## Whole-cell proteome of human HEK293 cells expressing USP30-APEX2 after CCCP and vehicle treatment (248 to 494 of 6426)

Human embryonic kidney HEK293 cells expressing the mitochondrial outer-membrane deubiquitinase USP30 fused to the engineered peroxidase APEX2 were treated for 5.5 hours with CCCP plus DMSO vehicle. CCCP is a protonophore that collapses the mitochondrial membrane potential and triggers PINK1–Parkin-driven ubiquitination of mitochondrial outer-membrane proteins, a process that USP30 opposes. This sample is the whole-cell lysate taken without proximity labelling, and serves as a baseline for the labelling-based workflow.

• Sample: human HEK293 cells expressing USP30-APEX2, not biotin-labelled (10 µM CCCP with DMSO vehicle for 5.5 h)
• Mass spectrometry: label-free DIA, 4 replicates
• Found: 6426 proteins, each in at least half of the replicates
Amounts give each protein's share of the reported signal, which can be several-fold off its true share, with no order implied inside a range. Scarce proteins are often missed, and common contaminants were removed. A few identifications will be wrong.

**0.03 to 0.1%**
ATP-binding cassette sub-family B member 6 (ABCB6) [Q9NP58]; Acetyl-CoA acetyltransferase, mitochondrial (ACAT1) [P24752]; ATP-citrate synthase (ACLY) [P53396]; Low molecular weight phosphotyrosine protein phosphatase (ACP1) [P24666]; Alpha-centractin (ACTR1A) [P61163]; Activator of 90 kDa heat shock protein ATPase homolog 1 (AHSA1) [O95433]; Adenylate kinase 2, mitochondrial (AK2) [P54819]; Aldo-keto reductase family 1 member B1 (AKR1B1) [P15121]; Delta-1-pyrroline-5-carboxylate synthase (ALDH18A1) [P54886]; Alpha-aminoadipic semialdehyde dehydrogenase (ALDH7A1) [P49419]; THO complex subunit 4 (ALYREF) [Q86V81]; Acidic leucine-rich nuclear phosphoprotein 32 family member B (ANP32B) [Q92688]; Annexin A2 (ANXA2) [P07355]; Beta-arrestin-2 (ARRB2) [P32121].
Bifunctional purine biosynthesis protein ATIC (ATIC) [P31939]; Sodium/potassium-transporting ATPase subunit alpha-1 (ATP1A1) [P05023]; Sodium/potassium-transporting ATPase subunit beta-3 (ATP1B3) [P54709]; Sarcoplasmic/endoplasmic reticulum calcium ATPase 2 (ATP2A2) [P16615]; ATP synthase F(1) complex subunit gamma, mitochondrial (ATP5F1C) [P36542]; ATP synthase F(1) complex subunit delta, mitochondrial (ATP5F1D) [P30049]; ATPase inhibitor, mitochondrial (ATP5IF1) [Q9UII2]; ATP synthase F(0) complex subunit e, mitochondrial (ATP5ME) [P56385]; ATP synthase peripheral stalk subunit d, mitochondrial (ATP5PD) [O75947]; ATP synthase peripheral stalk subunit OSCP, mitochondrial (ATP5PO) [P48047]; B-cell receptor-associated protein 31 (BCAP31) [P51572]; Bcl-2-associated transcription factor 1 (BCLAF1) [Q9NYF8]; Protein bicaudal D homolog 2 (BICD2) [Q8TD16]; BolA-like protein 2 (BOLA2) [Q9H3K6].
Basigin (BSG) [P35613]; Transcription factor BTF3 (BTF3) [P20290]; Calumenin (CALU) [O43852]; Cullin-associated NEDD8-dissociated protein 1 (CAND1) [Q86VP6]; Adenylyl cyclase-associated protein 1 (CAP1) [Q01518]; Carbonyl reductase [NADPH] 1 (CBR1) [P16152]; Chromobox protein homolog 1 (CBX1) [P83916]; Chromobox protein homolog 3 (CBX3) [Q13185]; T-complex protein 1 subunit epsilon (CCT5) [P48643]; T-complex protein 1 subunit eta (CCT7) [Q99832]; Hsp90 co-chaperone Cdc37 (CDC37) [Q16543]; Cyclin-dependent kinase 1 (CDK1) [P06493]; Chloride intracellular channel protein 1 (CLIC1) [O00299]; Clathrin light chain A (CLTA) [P09496].
Coatomer subunit alpha (COPA) [P53621]; Cytochrome c oxidase subunit 4 isoform 1, mitochondrial (COX4I1) [P13073]; Cytochrome c oxidase subunit 5B, mitochondrial (COX5B) [P10606]; Cytochrome c oxidase subunit 6C (COX6C) [P09669]; Citrate synthase, mitochondrial (CS) [O75390]; Src substrate cortactin (CTTN) [Q14247]; Pre-mRNA-splicing factor CWC22 homolog (CWC22) [Q9HCG8]; NADH-cytochrome b5 reductase 3 (CYB5R3) [P00387]; Aspartate--tRNA ligase, cytoplasmic (DARS1) [P14868]; Dynactin subunit 2 (DCTN2) [Q13561]; DNA damage-binding protein 1 (DDB1) [Q16531]; D-dopachrome decarboxylase (DDT) [P30046]; ATP-dependent RNA helicase DDX1 (DDX1) [Q92499]; Nucleolar RNA helicase 2 (DDX21) [Q9NR30].
ATP-dependent RNA helicase DDX3X (DDX3X) [O00571]; ATP-dependent RNA helicase DHX15 (DHX15) [O43143]; ATP-dependent RNA helicase A (DHX9) [Q08211]; DnaJ homolog subfamily C member 8 (DNAJC8) [O75937]; Cytoplasmic dynein 1 heavy chain 1 (DYNC1H1) [Q14204]; Dynein light chain 1, cytoplasmic (DYNLL1) [P63167]; Elongation factor 1-delta (EEF1D) [P29692]; Eukaryotic translation initiation factor 2 subunit 1 (EIF2S1) [P05198]; Eukaryotic translation initiation factor 3 subunit A (EIF3A) [Q14152]; Eukaryotic translation initiation factor 3 subunit B (EIF3B) [P55884]; Eukaryotic translation initiation factor 3 subunit D (EIF3D) [O15371]; Eukaryotic translation initiation factor 3 subunit E (EIF3E) [P60228]; Eukaryotic translation initiation factor 3 subunit L (EIF3L) [Q9Y262]; Eukaryotic initiation factor 4A-III (EIF4A3) [P38919].
Eukaryotic translation initiation factor 4B (EIF4B) [P23588]; Eukaryotic translation initiation factor 4 gamma 1 (EIF4G1) [Q04637]; Eukaryotic translation initiation factor 4H (EIF4H) [Q15056]; Eukaryotic translation initiation factor 6 (EIF6) [P56537]; ELAV-like protein 1 (ELAVL1) [Q15717]; Emerin (EMD) [P50402]; Bifunctional glutamate/proline--tRNA ligase (EPRS1) [P07814]; Electron transfer flavoprotein subunit alpha, mitochondrial (ETFA) [P13804]; Electron transfer flavoprotein subunit beta (ETFB) [P38117]; Ezrin (EZR) [P15311]; Fatty acid-binding protein 5 (FABP5) [Q01469]; Farnesyl pyrophosphate synthase (FDPS) [P14324]; Flap endonuclease 1 (FEN1) [P39748]; Peptidyl-prolyl cis-trans isomerase FKBP3 (FKBP3) [Q00688].
Peptidyl-prolyl cis-trans isomerase FKBP4 (FKBP4) [Q02790]; Filamin-A (FLNA) [P21333]; Fascin (FSCN1) [Q16658]; Far upstream element-binding protein 1 (FUBP1) [Q96AE4]; Ras GTPase-activating protein-binding protein 1 (G3BP1) [Q13283]; Trifunctional purine biosynthetic protein adenosine-3 (GART) [P22102]; Guanine nucleotide-binding protein G(s) subunit alpha isoforms XLas (GNAS) [Q5JWF2]; Eukaryotic peptide chain release factor GTP-binding subunit ERF3A (GSPT1) [P15170]; Histone H1.10 (H1-10) [Q92522]; Very-long-chain (3R)-3-hydroxyacyl-CoA dehydratase 3 (HACD3) [Q9P035]; Histone deacetylase 2 (HDAC2) [Q92769]; Signal peptide peptidase (HM13) [Q8TCT9]; High mobility group protein B1 (HMGB1) [P09429]; High mobility group protein B2 (HMGB2) [P26583].
High mobility group protein B3 (HMGB3) [O15347]; Heterogeneous nuclear ribonucleoprotein A0 (HNRNPA0) [Q13151]; Heterogeneous nuclear ribonucleoprotein A3 (HNRNPA3) [P51991]; Hypoxanthine-guanine phosphoribosyltransferase (HPRT1) [P00492]; 3-hydroxyacyl-CoA dehydrogenase type-2 (HSD17B10) [Q99714]; Heat shock 70 kDa protein 4 (HSPA4) [P34932]; Endoplasmic reticulum chaperone BiP (HSPA5) [P11021]; Insulin-like growth factor 2 mRNA-binding protein 1 (IGF2BP1) [Q9NZI8]; Importin-5 (IPO5) [O00410]; Jupiter microtubule associated homolog 2 (JPT2) [Q9H910]; KH domain-containing, RNA-binding, signal transduction-associated protein 1 (KHDRBS1) [Q07666]; Importin subunit alpha-1 (KPNA2) [P52292]; Glutathione S-transferase LANCL1 (LANCL1) [O43813]; Vesicular integral-membrane protein VIP36 (LMAN2) [Q12907].
Lamin-B2 (LMNB2) [Q03252]; Leucine-rich PPR motif-containing protein, mitochondrial (LRPPRC) [P42704]; Leucine-rich repeat-containing protein 59 (LRRC59) [Q96AG4]; Protein mago nashi homolog (MAGOH) [P61326]; Microtubule-associated protein RP/EB family member 1 (MAPRE1) [Q15691]; Myristoylated alanine-rich C-kinase substrate (MARCKS) [P29966]; MARCKS-related protein (MARCKSL1) [P49006]; Matrin-3 (MATR3) [P43243]; Cytochrome c oxidase subunit 2 (MT-CO2) [P00403]; Myosin regulatory light chain 12B (MYL12B/MYL12A) [O14950]; Myosin light polypeptide 6 (MYL6) [P60660]; Nascent polypeptide-associated complex subunit alpha, muscle-specific form (NACA) [E9PAV3]; Nucleosome assembly protein 1-like 1 (NAP1L1) [P55209]; Nucleosome assembly protein 1-like 4 (NAP1L4) [Q99733].
Asparagine--tRNA ligase, cytoplasmic (NARS1) [O43776]; NAD(P)H-hydrate epimerase (NAXE) [Q8NCW5]; NADH dehydrogenase [ubiquinone] iron-sulfur protein 2, mitochondrial (NDUFS2) [O75306]; Puromycin-sensitive aminopeptidase (NPEPPS) [P55786]; Nuclear ubiquitous casein and cyclin-dependent kinase substrate 1 (NUCKS1) [Q9H1E3]; Nuclear transport factor 2 (NUTF2) [P61970]; Ornithine aminotransferase, mitochondrial (OAT) [P04181]; Obg-like ATPase 1 (OLA1) [Q9NTK5]; Protein disulfide-isomerase (P4HB) [P07237]; Polyadenylate-binding protein 4 (PABPC4) [Q13310]; Protein-L-isoaspartate(D-aspartate) O-methyltransferase (PCMT1) [P22061]; PEST proteolytic signal-containing nuclear protein (PCNP) [Q8WW12]; Programmed cell death protein 5 (PDCD5) [O14737]; Protein disulfide-isomerase A6 (PDIA6) [Q15084].
PDZ and LIM domain protein 1 (PDLIM1) [O00151]; Sister chromatid cohesion protein PDS5 homolog B (PDS5B) [Q9NTI5]; Prefoldin subunit 2 (PFDN2) [Q9UHV9]; ATP-dependent 6-phosphofructokinase, platelet type (PFKP) [Q01813]; Membrane-associated progesterone receptor component 1 (PGRMC1) [O00264]; Peptidyl-prolyl cis-trans isomerase NIMA-interacting 1 (PIN1) [Q13526]; Inorganic pyrophosphatase (PPA1) [Q15181]; Inorganic pyrophosphatase 2, mitochondrial (PPA2) [Q9H2U2]; Serine/threonine-protein phosphatase 2A 65 kDa regulatory subunit A alpha isoform (PPP2R1A) [P30153]; Protein regulator of cytokinesis 1 (PRC1) [O43663]; Peroxiredoxin-4 (PRDX4) [Q13162]; Peroxiredoxin-5, mitochondrial (PRDX5) [P30044]; Glucosidase 2 subunit beta (PRKCSH) [P14314]; DNA-dependent protein kinase catalytic subunit (PRKDC) [P78527].
Protein arginine N-methyltransferase 1 (PRMT1) [Q99873]; Pre-mRNA-processing factor 19 (PRPF19) [Q9UMS4]; Ribose-phosphate pyrophosphokinase 1 (PRPS1) [P60891]; Phosphoserine aminotransferase (PSAT1) [Q9Y617]; Proteasome subunit alpha type-2 (PSMA2) [P25787]; Proteasome subunit alpha type-3 (PSMA3) [P25788]; Proteasome subunit alpha type-4 (PSMA4) [P25789]; Proteasome subunit alpha type-5 (PSMA5) [P28066]; Proteasome subunit alpha type-6 (PSMA6) [P60900]; Proteasome subunit alpha type-7 (PSMA7) [O14818]; Proteasome subunit beta type-2 (PSMB2) [P49721]; Proteasome subunit beta type-4 (PSMB4) [P28070]; Proteasome subunit beta type-6 (PSMB6) [P28072]; Proteasome subunit beta type-7 (PSMB7) [Q99436].
26S proteasome regulatory subunit 4 (PSMC1) [P62191]; 26S proteasome regulatory subunit 6A (PSMC3) [P17980]; 26S proteasome regulatory subunit 6B (PSMC4) [P43686]; 26S proteasome non-ATPase regulatory subunit 11 (PSMD11) [O00231]; Proteasome activator complex subunit 3 (PSME3) [P61289]; Polypyrimidine tract-binding protein 2 (PTBP2) [Q9UKA9]; Prostaglandin E synthase 3 (PTGES3) [Q15185]; Parathymosin (PTMS) [P20962]; Ras-related protein Rab-11B (RAB11B) [Q15907]; Ras-related protein Rab-1A (RAB1A) [P62820]; Ras-related protein Rab-5C (RAB5C) [P51148]; Ras-related protein Rab-7a (RAB7A) [P51149]; UV excision repair protein RAD23 homolog B (RAD23B) [P54727]; Ras-related protein Rap-1A (RAP1A) [P62834].
Arginine--tRNA ligase, cytoplasmic (RARS1) [P54136]; Histone-binding protein RBBP7 (RBBP7) [Q16576]; RNA-binding motif protein, X chromosome (RBMX) [P38159]; Protein RCC2 (RCC2) [Q9P258]; Reticulocalbin-1 (RCN1) [Q15293]; RNA polymerase II-associated protein 3 (RPAP3) [Q9H6T3]; Large ribosomal subunit protein uL13 (RPL13A) [P40429]; Large ribosomal subunit protein eL15 (RPL15) [P61313]; Large ribosomal subunit protein eL20 (RPL18A) [Q02543]; Large ribosomal subunit protein eL21 (RPL21) [P46778]; Large ribosomal subunit protein eL24 (RPL24) [P83731]; Large ribosomal subunit protein eL42 (RPL36A) [P83881]; Dolichyl-diphosphooligosaccharide--protein glycosyltransferase subunit 1 (RPN1) [P04843]; Small ribosomal subunit protein uS19 (RPS15) [P62841].
Small ribosomal subunit protein eS24 (RPS24) [P62847]; Small ribosomal subunit protein eS26 (RPS26) [P62854]; Small ribosomal subunit protein eS27 (RPS27) [P42677]; Ribosomal L1 domain-containing protein 1 (RSL1D1) [O76021]; RuvB-like 1 (RUVBL1) [Q9Y265]; RuvB-like 2 (RUVBL2) [Q9Y230]; Histone deacetylase complex subunit SAP18 (SAP18) [O00422]; Small COPII coat GTPase SAR1A (SAR1A) [Q9NR31]; SAP domain-containing ribonucleoprotein (SARNP) [P82979]; Splicing factor 3B subunit 3 (SF3B3) [Q15393]; Mitochondrial adenyl nucleotide antiporter SLC25A24 (SLC25A24) [Q6NUK1]; Solute carrier family 25 member 3 (SLC25A3) [Q00325]; ADP/ATP translocase 3 (SLC25A6) [P12236]; Staphylococcal nuclease domain-containing protein 1 (SND1) [Q7KZF4].
U1 small nuclear ribonucleoprotein 70 kDa (SNRNP70) [P08621]; U2 small nuclear ribonucleoprotein A' (SNRPA1) [P09661]; Small nuclear ribonucleoprotein Sm D1 (SNRPD1) [P62314]; Small nuclear ribonucleoprotein Sm D2 (SNRPD2) [P62316]; Putative small nuclear ribonucleoprotein G-like protein 15 (SNRPGP15/SNRPG) [A8MWD9]; Sorcin (SRI) [P30626]; Spermidine synthase (SRM) [P19623]; Signal recognition particle 14 kDa protein (SRP14) [P37108]; Signal recognition particle 9 kDa protein (SRP9) [P49458]; Serine/arginine-rich splicing factor 9 (SRSF9) [Q13242]; Lupus La protein (SSB) [P05455]; Single-stranded DNA-binding protein, mitochondrial (SSBP1) [Q04837]; Hsc70-interacting protein (ST13) [P50502]; Activated RNA polymerase II transcriptional coactivator p15 (SUB1) [P53999].
FACT complex subunit SPT16 (SUPT16H) [Q9Y5B9]; Heterogeneous nuclear ribonucleoprotein Q (SYNCRIP) [O60506]; Threonine--tRNA ligase 1, cytoplasmic (TARS1) [P26639]; Translation machinery-associated protein 7 (TMA7) [Q9Y2S6]; Lamina-associated polypeptide 2, isoform alpha (TMPO) [P42166]; DNA topoisomerase 1 (TOP1) [P11387]; Tropomyosin alpha-3 chain (TPM3) [P06753]; Heat shock protein 75 kDa, mitochondrial (TRAP1) [Q12931]; Transcription intermediary factor 1-beta (TRIM28) [Q13263]; Tubulin beta-2B chain (TUBB2B) [Q9BVA1]; Thioredoxin domain-containing protein 17 (TXNDC17) [Q9BRA2]; SUMO-activating enzyme subunit 2 (UBA2) [Q9UBT2]; Ubiquitin-conjugating enzyme E2 L3 (UBE2L3) [P68036]; NEDD8-conjugating enzyme Ubc12 (UBE2M) [P61081].
Ubiquitin-conjugating enzyme E2 N (UBE2N) [P61088]; Ubiquitin-conjugating enzyme E2 variant 1 (UBE2V1) [Q13404]; Ubiquitin-conjugating enzyme E2 variant 2 (UBE2V2) [Q15819]; Synaptic vesicle membrane protein VAT-1 homolog (VAT1) [Q99536]; Non-selective voltage-gated ion channel VDAC3 (VDAC3) [Q9Y277]; Vacuolar protein sorting-associated protein VTA1 homolog (VTA1) [Q9NP79]; Y-box-binding protein 3 (YBX3) [P16989]; 14-3-3 protein gamma (YWHAG) [P61981]; 14-3-3 protein theta (YWHAQ) [P27348].